# Equus caballus CD14, Monocyte differentiation antigen CD14

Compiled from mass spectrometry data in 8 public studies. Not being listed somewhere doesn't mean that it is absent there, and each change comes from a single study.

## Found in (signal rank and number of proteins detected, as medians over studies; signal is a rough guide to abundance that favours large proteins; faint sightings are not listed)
* blood plasma [#90 of 130 (1 study)]
* superficial digital flexor tendon [#790 of 4600 (1 study)]
* common digital extensor tendon [#780 of 3800 (1 study)]
* deep digital flexor tendon [#860 of 3900 (1 study)]
* synovial fluid [#460 of 670 (1 study)]
* articular cartilage [#1200 of 3000 (1 study)]
* myofibroblasts [#1800 of 3200 (1 study)]
* right atrium [#2600 of 3900 (2 studies, 1900 to 3200)]
* left atrium [#3100 of 4500 (1 study)]

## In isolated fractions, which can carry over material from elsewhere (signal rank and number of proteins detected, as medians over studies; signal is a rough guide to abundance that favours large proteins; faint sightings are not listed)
* blood plasma, depleted of abundant proteins [#220 of 930 (1 study)]